Gallus gallus POF1B Uncharacterized protein [F1NHK2]

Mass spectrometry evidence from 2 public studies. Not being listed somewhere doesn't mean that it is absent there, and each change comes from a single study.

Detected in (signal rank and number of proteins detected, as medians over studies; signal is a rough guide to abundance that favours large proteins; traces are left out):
- bursa of Fabricius (Gallus gallus with Reticuloendotheliosis virus): rank 2200 of 5600 (1 study)

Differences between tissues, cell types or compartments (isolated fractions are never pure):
- migrasomes (collagen) vs cell body — Gallus gallus embryo cells — 2.9-fold lower (n=3)
- migrasomes (trypsin) vs cell body — Gallus gallus embryo cells — 2.8-fold lower (n=2)